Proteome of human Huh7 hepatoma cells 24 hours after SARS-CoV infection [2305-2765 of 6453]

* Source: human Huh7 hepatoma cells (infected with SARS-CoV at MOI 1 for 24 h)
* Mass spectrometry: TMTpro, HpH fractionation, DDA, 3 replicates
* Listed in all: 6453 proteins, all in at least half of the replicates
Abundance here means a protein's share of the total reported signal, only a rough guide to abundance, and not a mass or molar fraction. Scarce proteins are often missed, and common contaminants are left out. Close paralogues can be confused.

* TFB2M – Dimethyladenosine transferase 2, mitochondrial	86 ppm
* S100A10 – Protein S100-A10	86 ppm
* OXA1L – Mitochondrial inner membrane protein OXA1L	86 ppm
* ALG1 – Chitobiosyldiphosphodolichol beta-mannosyltransferase	86 ppm
* MPC2 – Mitochondrial pyruvate carrier 2	86 ppm
* FARP1 – FERM, ARHGEF and pleckstrin domain-containing protein 1	86 ppm
* EXOC7 – Exocyst complex component 7	86 ppm
* ASGR2 – Asialoglycoprotein receptor 2	86 ppm
* NPC1 – NPC intracellular cholesterol transporter 1	86 ppm
* LUC7L3 – Luc7-like protein 3	86 ppm
* PPFIBP1 – Liprin-beta-1	86 ppm
* NHLRC2 – NHL repeat-containing protein 2	86 ppm
* RNF213 – E3 ubiquitin-protein ligase RNF213	86 ppm
* PTP4A1 – Protein tyrosine phosphatase type IVA 1	86 ppm
* LSM2 – U6 snRNA-associated Sm-like protein LSm2	86 ppm
* PPCS – Phosphopantothenate--cysteine ligase	86 ppm
* RMDN1 – Regulator of microtubule dynamics protein 1	85 ppm
* RRP8 – Ribosomal RNA-processing protein 8	85 ppm
* FAF1 – FAS-associated factor 1	85 ppm
* SEPHS1 – Selenide, water dikinase 1	85 ppm
* DOCK4 – Dedicator of cytokinesis protein 4	85 ppm
* GLA – Alpha-galactosidase A	85 ppm
* CAPN7 – Calpain-7	85 ppm
* WDR11 – WD repeat-containing protein 11	85 ppm
* KYAT3 – Kynurenine--oxoglutarate transaminase 3	85 ppm
* GTF3C2 – General transcription factor 3C polypeptide 2	85 ppm
* LRRFIP2 – Leucine-rich repeat flightless-interacting protein 2	85 ppm
* HPGD – 15-hydroxyprostaglandin dehydrogenase [NAD(+)]	85 ppm
* PLXND1 – Plexin-D1	85 ppm
* NUP43 – Nucleoporin Nup43	85 ppm
* MRPS6 – Small ribosomal subunit protein bS6m	85 ppm
* ILKAP – Integrin-linked kinase-associated serine/threonine phosphatase 2C	85 ppm
* ADAM9 – Disintegrin and metalloproteinase domain-containing protein 9	85 ppm
* SMARCD2 – SWI/SNF-related matrix-associated actin-dependent regulator of chromatin subfamily D member 2	85 ppm
* RRS1 – Ribosome biogenesis regulatory protein homolog	85 ppm
* RPS27L – Ribosomal protein eS27-like	84 ppm
* DPF2 – Zinc finger protein ubi-d4	84 ppm
* POLR1B – DNA-directed RNA polymerase I subunit RPA2	84 ppm
* EPB41L5 – Band 4.1-like protein 5	84 ppm
* MRPL13 – Large ribosomal subunit protein uL13m	84 ppm
* HSD17B7 – 3-keto-steroid reductase/17-beta-hydroxysteroid dehydrogenase 7	84 ppm
* LCLAT1 – Lysocardiolipin acyltransferase 1	84 ppm
* UROD – Uroporphyrinogen decarboxylase	84 ppm
* DHX37 – Probable ATP-dependent RNA helicase DHX37	84 ppm
* AP3S1 – AP-3 complex subunit sigma-1	84 ppm
* SNX4 – Sorting nexin-4	84 ppm
* NUP37 – Nucleoporin Nup37	84 ppm
* ARG2 – Arginase-2, mitochondrial	83 ppm
* SEMA4G – Semaphorin-4G	83 ppm
* PPP1R8 – Nuclear inhibitor of protein phosphatase 1	83 ppm
* EXOSC8 – Exosome complex component RRP43	83 ppm
* MMP14 – Matrix metalloproteinase-14	83 ppm
* BCAT1 – Branched-chain-amino-acid aminotransferase, cytosolic	83 ppm
* VIRMA – Protein virilizer homolog	83 ppm
* MRRF – Ribosome-recycling factor, mitochondrial	83 ppm
* PIP4K2C – Phosphatidylinositol 5-phosphate 4-kinase type-2 gamma	83 ppm
* AADAC – Arylacetamide deacetylase	83 ppm
* CGGBP1 – CGG triplet repeat-binding protein 1	83 ppm
* TGOLN2 – Trans-Golgi network integral membrane protein 2	83 ppm
* NKRF – NF-kappa-B-repressing factor	83 ppm
* FAHD1 – Oxaloacetate tautomerase FAHD1, mitochondrial	83 ppm
* ZNF207 – BUB3-interacting and GLEBS motif-containing protein ZNF207	83 ppm
* THUMPD1 – THUMP domain-containing protein 1	83 ppm
* GGCT – Gamma-glutamylcyclotransferase	83 ppm
* DENR – Density-regulated protein	83 ppm
* MORF4L1 – Mortality factor 4-like protein 1	82 ppm
* NDUFA2 – NADH dehydrogenase [ubiquinone] 1 alpha subcomplex subunit 2	82 ppm
* GCLC – Glutamate--cysteine ligase catalytic subunit	82 ppm
* BRD3 – Bromodomain-containing protein 3	82 ppm
* KRR1 – KRR1 small subunit processome component homolog	82 ppm
* CYRIB – CYFIP-related Rac1 interactor B	82 ppm
* LSM7 – U6 snRNA-associated Sm-like protein LSm7	82 ppm
* BROX – BRO1 domain-containing protein BROX	82 ppm
* KIAA2013 – Uncharacterized protein KIAA2013	82 ppm
* WIZ – Protein Wiz	82 ppm
* SORBS3 – Vinexin	82 ppm
* ORC5 – Origin recognition complex subunit 5	82 ppm
* RABGAP1 – Rab GTPase-activating protein 1	82 ppm
* HNRNPH2 – Heterogeneous nuclear ribonucleoprotein H2	82 ppm
* PRKRA – Interferon-inducible double-stranded RNA-dependent protein kinase activator A	82 ppm
* FABP3 – Fatty acid-binding protein, heart	82 ppm
* DDX50 – ATP-dependent RNA helicase DDX50	82 ppm
* PMVK – Phosphomevalonate kinase	82 ppm
* APP – Amyloid-beta precursor protein	81 ppm
* KDM5C – Lysine-specific demethylase 5C	81 ppm
* PPP1R2 – Protein phosphatase inhibitor 2	81 ppm
* NOM1 – Nucleolar MIF4G domain-containing protein 1	81 ppm
* TPD52 – Tumor protein D52	81 ppm
* BLTP3B – Bridge-like lipid transfer protein family member 3B	81 ppm
* POLR1C – DNA-directed RNA polymerases I and III subunit RPAC1	81 ppm
* ATP5F1D – ATP synthase F(1) complex subunit delta, mitochondrial	81 ppm
* GXYLT1 – Glucoside xylosyltransferase 1	81 ppm
* KMT2D – Histone-lysine N-methyltransferase 2D	81 ppm
* WASHC5 – WASH complex subunit 5	81 ppm
* CPNE3 – Copine-3	81 ppm
* GRK2 – Beta-adrenergic receptor kinase 1	81 ppm
* ZC3HAV1L – Zinc finger CCCH-type antiviral protein 1-like	81 ppm
* ARMC6 – Armadillo repeat-containing protein 6	80 ppm
* ORC2 – Origin recognition complex subunit 2	80 ppm
* STAT3 – Signal transducer and activator of transcription 3	80 ppm
* IL1RAP – Interleukin-1 receptor accessory protein	80 ppm
* QKI – KH domain-containing RNA-binding protein QKI	80 ppm
* CDK5 – Cyclin-dependent kinase 5	80 ppm
* RPA2 – Replication protein A 32 kDa subunit	80 ppm
* PACSIN3 – Protein kinase C and casein kinase substrate in neurons protein 3	80 ppm
* CAP2 – Adenylyl cyclase-associated protein 2	80 ppm
* CAPZA2 – F-actin-capping protein subunit alpha-2	80 ppm
* ITGA5 – Integrin alpha-5	80 ppm
* HSPA1L – Heat shock 70 kDa protein 1-like	80 ppm
* HAT1 – Histone acetyltransferase type B catalytic subunit	80 ppm
* HEXIM1 – Protein HEXIM1	80 ppm
* MCU – Calcium uniporter protein, mitochondrial	80 ppm
* CLCC1 – Chloride channel CLIC-like protein 1	79 ppm
* PDK3 – [Pyruvate dehydrogenase (acetyl-transferring)] kinase isozyme 3, mitochondrial	79 ppm
* LIN7A – Protein lin-7 homolog A	79 ppm
* CP – Ceruloplasmin	79 ppm
* COA7 – Cytochrome c oxidase assembly factor 7	79 ppm
* PRPSAP2 – Phosphoribosyl pyrophosphate synthase-associated protein 2	79 ppm
* SEPTIN10 – Septin-10	79 ppm
* PECAM1 – Platelet endothelial cell adhesion molecule	79 ppm
* BCCIP – BRCA2 and CDKN1A-interacting protein	79 ppm
* CNNM3 – Metal transporter CNNM3	79 ppm
* EIF2B4 – Translation initiation factor eIF2B subunit delta	79 ppm
* TUBA4A – Tubulin alpha-4A chain	79 ppm
* EMC7 – Endoplasmic reticulum membrane protein complex subunit 7	79 ppm
* NFKB2 – Nuclear factor NF-kappa-B p100 subunit	79 ppm
* KPNA3 – Importin subunit alpha-4	79 ppm
* SGTA – Small glutamine-rich tetratricopeptide repeat-containing protein alpha	79 ppm
* RREB1 – Ras-responsive element-binding protein 1	79 ppm
* ANAPC1 – Anaphase-promoting complex subunit 1	79 ppm
* ATPAF1 – ATP synthase mitochondrial F1 complex assembly factor 1	79 ppm
* TOP3A – DNA topoisomerase 3-alpha	79 ppm
* PDLIM7 – PDZ and LIM domain protein 7	79 ppm
* TRIP4 – Activating signal cointegrator 1	79 ppm
* HEATR3 – HEAT repeat-containing protein 3	78 ppm
* MRPL9 – Large ribosomal subunit protein bL9m	78 ppm
* GTF3C3 – General transcription factor 3C polypeptide 3	78 ppm
* STUB1 – E3 ubiquitin-protein ligase CHIP	78 ppm
* BCKDHA – 2-oxoisovalerate dehydrogenase subunit alpha, mitochondrial	78 ppm
* POGLUT1 – Protein O-glucosyltransferase 1	78 ppm
* WDR46 – WD repeat-containing protein 46	78 ppm
* EEPD1 – Endonuclease/exonuclease/phosphatase family domain-containing protein 1	78 ppm
* PFDN4 – Prefoldin subunit 4	78 ppm
* CD46 – Membrane cofactor protein	78 ppm
* EIF1 – Eukaryotic translation initiation factor 1	78 ppm
* ARHGAP35 – Rho GTPase-activating protein 35	78 ppm
* TIA1 – Cytotoxic granule associated RNA binding protein TIA1	78 ppm
* CUL5 – Cullin-5	78 ppm
* PVR – Poliovirus receptor	78 ppm
* TMED5 – Transmembrane emp24 domain-containing protein 5	78 ppm
* JPT2 – Jupiter microtubule associated homolog 2	77 ppm
* FKBP7 – Peptidyl-prolyl cis-trans isomerase FKBP7	77 ppm
* TMEM30A – Cell cycle control protein 50A	77 ppm
* ECHDC1 – Ethylmalonyl-CoA decarboxylase	77 ppm
* RAB6A – Ras-related protein Rab-6A	77 ppm
* GNL1 – Guanine nucleotide-binding protein-like 1	77 ppm
* FKBP8 – Peptidyl-prolyl cis-trans isomerase FKBP8	77 ppm
* GNL2 – Nucleolar GTP-binding protein 2	77 ppm
* SLC35B2 – Adenosine 3'-phospho 5'-phosphosulfate transporter 1	77 ppm
* EPCAM – Epithelial cell adhesion molecule	77 ppm
* CSTB – Cystatin-B	77 ppm
* ACOT8 – Acyl-coenzyme A thioesterase 8	77 ppm
* EIF6 – Eukaryotic translation initiation factor 6	77 ppm
* PPP2R2A – Serine/threonine-protein phosphatase 2A 55 kDa regulatory subunit B alpha isoform	77 ppm
* NLE1 – Notchless protein homolog 1	77 ppm
* ADPRS – ADP-ribosylhydrolase ARH3	77 ppm
* NUMB – Protein numb homolog	77 ppm
* SKIC2 – Superkiller complex protein 2	77 ppm
* POGZ – Pogo transposable element with ZNF domain	77 ppm
* BSDC1 – BSD domain-containing protein 1	77 ppm
* TELO2 – Telomere length regulation protein TEL2 homolog	77 ppm
* TXLNG – Gamma-taxilin	77 ppm
* DIABLO – Diablo IAP-binding mitochondrial protein	77 ppm
* SDCBP – Syntenin-1	77 ppm
* STXBP2 – Syntaxin-binding protein 2	77 ppm
* SF3B6 – Splicing factor 3B subunit 6	76 ppm
* GAR1 – H/ACA ribonucleoprotein complex subunit 1	76 ppm
* ERC1 – ELKS/Rab6-interacting/CAST family member 1	76 ppm
* ROBO1 – Roundabout homolog 1	76 ppm
* SLC4A7 – Sodium bicarbonate cotransporter 3	76 ppm
* NPC2 – NPC intracellular cholesterol transporter 2	76 ppm
* MYO9B – Unconventional myosin-IXb	76 ppm
* ARID2 – AT-rich interactive domain-containing protein 2	76 ppm
* MRPL48 – Large ribosomal subunit protein mL48	76 ppm
* EIF2B3 – Translation initiation factor eIF2B subunit gamma	76 ppm
* AATF – Protein AATF	76 ppm
* DNAJB6 – DnaJ homolog subfamily B member 6	76 ppm
* UBXN7 – UBX domain-containing protein 7	76 ppm
* GABARAPL2 – Gamma-aminobutyric acid receptor-associated protein-like 2	76 ppm
* FLRT3 – Leucine-rich repeat transmembrane protein FLRT3	76 ppm
* MAP1LC3B – Microtubule-associated protein 1 light chain 3 beta	76 ppm
* UTP6 – U3 small nucleolar RNA-associated protein 6 homolog	75 ppm
* ACSL5 – Long-chain-fatty-acid--CoA ligase 5	75 ppm
* SLC25A24 – Mitochondrial adenyl nucleotide antiporter SLC25A24	75 ppm
* INF2 – Inverted formin-2	75 ppm
* MPHOSPH8 – M-phase phosphoprotein 8	75 ppm
* DIMT1 – Dimethyladenosine transferase	75 ppm
* MCMBP – Mini-chromosome maintenance complex-binding protein	75 ppm
* MTARC1 – Mitochondrial amidoxime-reducing component 1	75 ppm
* NELFE – Negative elongation factor E	75 ppm
* SRCAP – Helicase SRCAP	75 ppm
* YTHDF3 – YTH domain-containing family protein 3	75 ppm
* FKBP15 – FK506-binding protein 15	75 ppm
* MSRB2 – Methionine-R-sulfoxide reductase B2, mitochondrial	75 ppm
* DHTKD1 – 2-oxoadipate dehydrogenase complex component E1	74 ppm
* PCSK9 – Proprotein convertase subtilisin/kexin type 9	74 ppm
* LYRM4 – LYR motif-containing protein 4	74 ppm
* DHX8 – ATP-dependent RNA helicase DHX8	74 ppm
* CIP2A – Protein CIP2A	74 ppm
* CZIB – CXXC motif containing zinc binding protein	74 ppm
* AGXT – Alanine--glyoxylate aminotransferase	74 ppm
* TASOR – Protein TASOR	74 ppm
* NDUFA7 – NADH dehydrogenase [ubiquinone] 1 alpha subcomplex subunit 7	74 ppm
* SPATS2 – Spermatogenesis-associated serine-rich protein 2	74 ppm
* ATP5PF – ATP synthase peripheral stalk subunit F6, mitochondrial	74 ppm
* OGFR – Opioid growth factor receptor	74 ppm
* SUGP1 – SURP and G-patch domain-containing protein 1	74 ppm
* PROS1 – Vitamin K-dependent protein S	74 ppm
* RSF1 – Remodeling and spacing factor 1	73 ppm
* URB1 – Nucleolar pre-ribosomal-associated protein 1	73 ppm
* NDUFA8 – NADH dehydrogenase [ubiquinone] 1 alpha subcomplex subunit 8	73 ppm
* UTP3 – Something about silencing protein 10	73 ppm
* RARS2 – Probable arginine--tRNA ligase, mitochondrial	73 ppm
* GBE1 – 1,4-alpha-glucan-branching enzyme	73 ppm
* AFG2A – ATPase family gene 2 protein homolog A	73 ppm
* THYN1 – Thymocyte nuclear protein 1	73 ppm
* UBE2Q1 – Ubiquitin-conjugating enzyme E2 Q1	73 ppm
* ARMC10 – Armadillo repeat-containing protein 10	73 ppm
* GPS1 – COP9 signalosome complex subunit 1	73 ppm
* UTP18 – U3 small nucleolar RNA-associated protein 18 homolog	73 ppm
* SNTB2 – Beta-2-syntrophin	73 ppm
* ARF6 – ADP-ribosylation factor 6	73 ppm
* PAH – Phenylalanine-4-hydroxylase	73 ppm
* GPX7 – Glutathione peroxidase 7	73 ppm
* H1-1 – Histone H1.1	73 ppm
* IQGAP3 – Ras GTPase-activating-like protein IQGAP3	73 ppm
* SLC4A2 – Anion exchange protein 2	73 ppm
* REXO4 – RNA exonuclease 4	73 ppm
* EBP – 3-beta-hydroxysteroid-Delta(8),Delta(7)-isomerase	72 ppm
* BNIP1 – Vesicle transport protein SEC20	72 ppm
* PLK1 – Serine/threonine-protein kinase PLK1	72 ppm
* LYZ – Lysozyme C	72 ppm
* DCUN1D1 – DCN1-like protein 1	72 ppm
* SRPK1 – SRSF protein kinase 1	72 ppm
* TRIM33 – E3 ubiquitin-protein ligase TRIM33	72 ppm
* DHFR – Dihydrofolate reductase	72 ppm
* PHC2 – Polyhomeotic-like protein 2	72 ppm
* RAB11FIP1 – Rab11 family-interacting protein 1	72 ppm
* IRGQ – Immunity-related GTPase family Q protein	72 ppm
* MGLL – Monoglyceride lipase	72 ppm
* KRI1 – Protein KRI1 homolog	72 ppm
* POFUT2 – GDP-fucose protein O-fucosyltransferase 2	72 ppm
* FUCA2 – Plasma alpha-L-fucosidase	72 ppm
* AVL9 – Late secretory pathway protein AVL9 homolog	72 ppm
* LIPA – Lysosomal acid lipase/cholesteryl ester hydrolase	72 ppm
* SDC4 – Syndecan-4	72 ppm
* TEX264 – Testis-expressed protein 264	72 ppm
* FGL1 – Fibrinogen-like protein 1	72 ppm
* MAP1A – Microtubule-associated protein 1A	72 ppm
* COQ5 – 2-methoxy-6-polyprenyl-1,4-benzoquinol methylase, mitochondrial	72 ppm
* KIF7 – Kinesin-like protein KIF7	72 ppm
* DNMT3A – DNA (cytosine-5)-methyltransferase 3A	72 ppm
* ZMYM4 – Zinc finger MYM-type protein 4	72 ppm
* NT5C2 – Cytosolic purine 5'-nucleotidase	72 ppm
* PPP4R1 – Serine/threonine-protein phosphatase 4 regulatory subunit 1	72 ppm
* RAB5B – Ras-related protein Rab-5B	71 ppm
* DSTN – Destrin	71 ppm
* SLC12A4 – Solute carrier family 12 member 4	71 ppm
* PREB – Guanine nucleotide-exchange factor SEC12	71 ppm
* COX6B1 – Cytochrome c oxidase subunit 6B1	71 ppm
* REEP6 – Receptor expression-enhancing protein 6	71 ppm
* CHD1L – Chromodomain-helicase-DNA-binding protein 1-like	71 ppm
* ARHGAP17 – Rho GTPase-activating protein 17	71 ppm
* ADPGK – ADP-dependent glucokinase	71 ppm
* KIAA1143 – Uncharacterized protein KIAA1143	71 ppm
* ABCB6 – ATP-binding cassette sub-family B member 6	71 ppm
* CCDC12 – Coiled-coil domain-containing protein 12	71 ppm
* ACP2 – Lysosomal acid phosphatase	71 ppm
* DFFA – DNA fragmentation factor subunit alpha	71 ppm
* CHD8 – Chromodomain-helicase-DNA-binding protein 8	71 ppm
* UBE2S – Ubiquitin-conjugating enzyme E2 S	71 ppm
* RBBP5 – Retinoblastoma-binding protein 5	70 ppm
* CMAS – N-acylneuraminate cytidylyltransferase	70 ppm
* PSMD9 – 26S proteasome non-ATPase regulatory subunit 9	70 ppm
* HIP1 – Huntingtin-interacting protein 1	70 ppm
* LIG1 – DNA ligase 1	70 ppm
* SCLY – Selenocysteine lyase	70 ppm
* DCAF1 – DDB1- and CUL4-associated factor 1	70 ppm
* SH3BP1 – SH3 domain-binding protein 1	70 ppm
* ANO10 – Anoctamin-10	70 ppm
* RAB18 – Ras-related protein Rab-18	70 ppm
* OPTN – Optineurin	70 ppm
* NOSIP – Nitric oxide synthase-interacting protein	70 ppm
* DDX19A – ATP-dependent RNA helicase DDX19A	70 ppm
* POGLUT3 – Protein O-glucosyltransferase 3	70 ppm
* MTCH1 – Mitochondrial carrier homolog 1	70 ppm
* CFL2 – Cofilin-2	70 ppm
* GFM2 – Ribosome-releasing factor 2, mitochondrial	70 ppm
* GINS4 – DNA replication complex GINS protein SLD5	70 ppm
* MGA – MAX gene-associated protein	70 ppm
* VPS53 – Vacuolar protein sorting-associated protein 53 homolog	70 ppm
* MRPL28 – Large ribosomal subunit protein bL28m	70 ppm
* PON3 – Serum paraoxonase/lactonase 3	70 ppm
* CHAF1A – Chromatin assembly factor 1 subunit A	69 ppm
* NOB1 – RNA-binding protein NOB1	69 ppm
* SMARCAD1 – SWI/SNF-related matrix-associated actin-dependent regulator of chromatin subfamily A containing DEAD/H box 1	69 ppm
* MRPS16 – Small ribosomal subunit protein bS16m	69 ppm
* TRMT6 – tRNA (adenine(58)-N(1))-methyltransferase non-catalytic subunit TRM6	69 ppm
* PIK3R4 – Phosphoinositide 3-kinase regulatory subunit 4	69 ppm
* SRSF10 – Serine/arginine-rich splicing factor 10	69 ppm
* VPS25 – Vacuolar protein-sorting-associated protein 25	69 ppm
* TUBG1 – Tubulin gamma-1 chain	69 ppm
* PCCB – Propionyl-CoA carboxylase beta chain, mitochondrial	69 ppm
* POLR2H – DNA-directed RNA polymerases I, II, and III subunit RPABC3	69 ppm
* HSPG2 – Basement membrane-specific heparan sulfate proteoglycan core protein	69 ppm
* ABCB10 – ATP-binding cassette sub-family B member 10, mitochondrial	69 ppm
* TERF2 – Telomeric repeat-binding factor 2	69 ppm
* RTF2 – Replication termination factor 2	69 ppm
* SMAD4 – Mothers against decapentaplegic homolog 4	69 ppm
* GDPD1 – Lysophospholipase D GDPD1	69 ppm
* FRAS1 – Extracellular matrix organizing protein FRAS1	69 ppm
* MPHOSPH6 – M-phase phosphoprotein 6	69 ppm
* ATP6V1H – V-type proton ATPase subunit H	69 ppm
* COG6 – Conserved oligomeric Golgi complex subunit 6	68 ppm
* STXBP3 – Syntaxin-binding protein 3	68 ppm
* CDC40 – Pre-mRNA-processing factor 17	68 ppm
* TIMMDC1 – Complex I assembly factor TIMMDC1, mitochondrial	68 ppm
* CARM1 – Histone-arginine methyltransferase CARM1	68 ppm
* MACO1 – Macoilin	68 ppm
* ANKHD1 – Ankyrin repeat and KH domain-containing protein 1	68 ppm
* MSI2 – RNA-binding protein Musashi homolog 2	68 ppm
* CTH – Cystathionine gamma-lyase	68 ppm
* STAG1 – Cohesin subunit SA-1	68 ppm
* NDUFC2 – NADH dehydrogenase [ubiquinone] 1 subunit C2	68 ppm
* LNPK – Endoplasmic reticulum junction formation protein lunapark	68 ppm
* WDR55 – WD repeat-containing protein 55	68 ppm
* FTO – Alpha-ketoglutarate-dependent dioxygenase FTO	68 ppm
* HOOK1 – Protein Hook homolog 1	68 ppm
* L2HGDH – L-2-hydroxyglutarate dehydrogenase, mitochondrial	68 ppm
* NAGLU – Alpha-N-acetylglucosaminidase	68 ppm
* QRSL1 – Glutamyl-tRNA(Gln) amidotransferase subunit A, mitochondrial	68 ppm
* DSC2 – Desmocollin-2	68 ppm
* ATG3 – Ubiquitin-like-conjugating enzyme ATG3	68 ppm
* COPS5 – COP9 signalosome complex subunit 5	68 ppm
* PRCP – Lysosomal Pro-X carboxypeptidase	68 ppm
* MRPS18A – Large ribosomal subunit protein mL66	68 ppm
* ATL2 – Atlastin-2	68 ppm
* OGFOD1 – Prolyl 3-hydroxylase OGFOD1	68 ppm
* NCAPG – Condensin complex subunit 3	68 ppm
* PRKCA – Protein kinase C alpha type	68 ppm
* CENPV – Centromere protein V	67 ppm
* PRPSAP1 – Phosphoribosyl pyrophosphate synthase-associated protein 1	67 ppm
* FUNDC2 – FUN14 domain-containing protein 2	67 ppm
* ARRB1 – Beta-arrestin-1	67 ppm
* KNTC1 – Kinetochore-associated protein 1	67 ppm
* WTAP – Pre-mRNA-splicing regulator WTAP	67 ppm
* ATAD1 – Outer mitochondrial transmembrane helix translocase	67 ppm
* B3GAT3 – Galactosylgalactosylxylosylprotein 3-beta-glucuronosyltransferase 3	67 ppm
* STXBP1 – Syntaxin-binding protein 1	67 ppm
* UBE2H – Ubiquitin-conjugating enzyme E2 H	67 ppm
* CMTR1 – Cap-specific mRNA (nucleoside-2'-O-)-methyltransferase 1	67 ppm
* BLVRB – Flavin reductase (NADPH)	67 ppm
* NENF – Neudesin	67 ppm
* MRPL55 – Large ribosomal subunit protein mL55	67 ppm
* KNOP1 – Lysine-rich nucleolar protein 1	67 ppm
* TMEM87A – Transmembrane protein 87A	67 ppm
* PDE12 – 2',5'-phosphodiesterase 12	67 ppm
* PPIP5K2 – Inositol hexakisphosphate and diphosphoinositol-pentakisphosphate kinase 2	67 ppm
* SNRPF – Small nuclear ribonucleoprotein F	67 ppm
* TRIP13 – Pachytene checkpoint protein 2 homolog	67 ppm
* FRRS1 – Ferric-chelate reductase 1	66 ppm
* EGLN1 – Egl nine homolog 1	66 ppm
* IRF2BP1 – Interferon regulatory factor 2-binding protein 1	66 ppm
* EXOC2 – Exocyst complex component 2	66 ppm
* IMPA1 – Inositol monophosphatase 1	66 ppm
* CCDC9 – Coiled-coil domain-containing protein 9	66 ppm
* BDH2 – Dehydrogenase/reductase SDR family member 6	66 ppm
* PTPA – Serine/threonine-protein phosphatase 2A activator	66 ppm
* ACP1 – Low molecular weight phosphotyrosine protein phosphatase	66 ppm
* ATG16L1 – Autophagy-related protein 16-1	66 ppm
* GCSH – Glycine cleavage system H protein, mitochondrial	66 ppm
* ALKBH5 – RNA demethylase ALKBH5	66 ppm
* ZC3H13 – Zinc finger CCCH domain-containing protein 13	66 ppm
* UTP25 – U3 small nucleolar RNA-associated protein 25 homolog	66 ppm
* CCDC167 – Coiled-coil domain-containing protein 167	66 ppm
* RBM42 – RNA-binding protein 42	66 ppm
* SLC67A1 – Solute carrier family 67 member A1	66 ppm
* AARSD1 – Alanyl-tRNA editing protein Aarsd1	66 ppm
* THNSL1 – Threonine synthase-like 1	65 ppm
* NUSAP1 – Nucleolar and spindle-associated protein 1	65 ppm
* MFSD10 – Major facilitator superfamily domain-containing protein 10	65 ppm
* GTF2F1 – General transcription factor IIF subunit 1	65 ppm
* MAP4K4 – Mitogen-activated protein kinase kinase kinase kinase 4	65 ppm
* NHP2 – H/ACA ribonucleoprotein complex subunit 2	65 ppm
* DCAF13 – DDB1- and CUL4-associated factor 13	65 ppm
* TIMM9 – Mitochondrial import inner membrane translocase subunit Tim9	65 ppm
* PSMD10 – 26S proteasome non-ATPase regulatory subunit 10	65 ppm
* TMEM209 – Transmembrane protein 209	65 ppm
* NOP16 – Nucleolar protein 16	65 ppm
* NRP1 – Neuropilin-1	65 ppm
* CXADR – Coxsackievirus and adenovirus receptor	65 ppm
* MAN1A2 – Mannosyl-oligosaccharide 1,2-alpha-mannosidase IB	65 ppm
* LSM14A – Protein LSM14 homolog A	65 ppm
* CEP55 – Centrosomal protein of 55 kDa	65 ppm
* TRIM56 – E3 ubiquitin-protein ligase TRIM56	64 ppm
* VPS33A – Vacuolar protein sorting-associated protein 33A	64 ppm
* SUMF2 – Inactive C-alpha-formylglycine-generating enzyme 2	64 ppm
* EDEM3 – ER degradation-enhancing alpha-mannosidase-like protein 3	64 ppm
* JAGN1 – Protein jagunal homolog 1	64 ppm
* YBX3 – Y-box-binding protein 3	64 ppm
* CHMP5 – Charged multivesicular body protein 5	64 ppm
* SRRM1 – Serine/arginine repetitive matrix protein 1	64 ppm
* DYNLL2 – Dynein light chain 2, cytoplasmic	64 ppm
* UAP1 – UDP-N-acetylhexosamine pyrophosphorylase	64 ppm
* TOR1A – Torsin-1A	64 ppm
* GATAD2B – Transcriptional repressor p66-beta	64 ppm
* UBL4A – Ubiquitin-like protein 4A	64 ppm
* CANT1 – Soluble calcium-activated nucleotidase 1	64 ppm
* MGST3 – Glutathione S-transferase 3, mitochondrial	64 ppm
* KIAA1671 – Uncharacterized protein KIAA1671	64 ppm
* SLC33A1 – Acetyl-coenzyme A transporter 1	64 ppm
* SPCS3 – Signal peptidase complex subunit 3	63 ppm
* PRC1 – Protein regulator of cytokinesis 1	63 ppm
* VAMP3 – Vesicle-associated membrane protein 3	63 ppm
* CASP6 – Caspase-6	63 ppm
* KPNA1 – Importin subunit alpha-5	63 ppm
* CPT1A – Carnitine O-palmitoyltransferase 1, liver isoform	63 ppm
* SERF2 – Small EDRK-rich factor 2	63 ppm
* PPT1 – Palmitoyl-protein thioesterase 1	63 ppm
* MAP1S – Microtubule-associated protein 1S	63 ppm
* GOSR1 – Golgi SNAP receptor complex member 1	63 ppm
* TRIP11 – Thyroid receptor-interacting protein 11	63 ppm
* ABHD16A – Phosphatidylserine lipase ABHD16A	63 ppm
* LMF2 – Lipase maturation factor 2	63 ppm
* KIFBP – KIF-binding protein	63 ppm
* TTYH3 – Protein tweety homolog 3	63 ppm
* RICTOR – Rapamycin-insensitive companion of mTOR	63 ppm
* AS3MT – Arsenite methyltransferase	63 ppm
* RP2 – Protein XRP2	63 ppm
* SDF2 – Stromal cell-derived factor 2	63 ppm
* NSA2 – Ribosome biogenesis protein NSA2 homolog	63 ppm
* LYPLAL1 – Lysophospholipase-like protein 1	63 ppm
* GLRX5 – Glutaredoxin-related protein 5, mitochondrial	62 ppm
* TMEM245 – Transmembrane protein 245	62 ppm
* PDXK – Pyridoxal kinase	62 ppm
* RBM47 – RNA-binding protein 47	62 ppm
* WDR70 – WD repeat-containing protein 70	62 ppm
* LAMTOR3 – Ragulator complex protein LAMTOR3	62 ppm
* ATG9A – Autophagy-related protein 9A	62 ppm
* SLC4A1AP – Kanadaptin	62 ppm
* SDC1 – Syndecan-1	62 ppm
* SLC38A1 – Sodium-coupled neutral amino acid symporter 1	62 ppm
* PXN – Paxillin	62 ppm
* AUH – Methylglutaconyl-CoA hydratase, mitochondrial	62 ppm
* DDAH1 – N(G),N(G)-dimethylarginine dimethylaminohydrolase 1	62 ppm
* ECHDC3 – Enoyl-CoA hydratase domain-containing protein 3, mitochondrial	62 ppm
* VPS16 – Vacuolar protein sorting-associated protein 16 homolog	62 ppm
* TBC1D8B – TBC1 domain family member 8B	62 ppm
* RAB23 – Ras-related protein Rab-23	62 ppm
* DAZAP1 – DAZ-associated protein 1	62 ppm
* CCDC134 – Coiled-coil domain-containing protein 134	62 ppm